**TGGT1_229360 (transaldolase), Toxoplasma gondii**

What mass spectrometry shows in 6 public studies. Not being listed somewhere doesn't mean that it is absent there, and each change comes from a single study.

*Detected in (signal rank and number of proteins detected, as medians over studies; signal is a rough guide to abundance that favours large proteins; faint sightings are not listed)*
tachyzoites  no. 280 of 4400 (3 studies, 190 to 310)
cultured cells  no. 250 of 2600 (1 study)

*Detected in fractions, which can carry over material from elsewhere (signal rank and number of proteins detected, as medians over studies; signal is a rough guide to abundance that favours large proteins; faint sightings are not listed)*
tachyzoites, vesicle-depleted supernatant  no. 100 of 510 (1 study)
tachyzoites, secreted proteins  no. 150 of 610 (1 study)

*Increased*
cultured human cells; Toxoplasma gondii infection vs uninfected: quantified only in infected (n=6)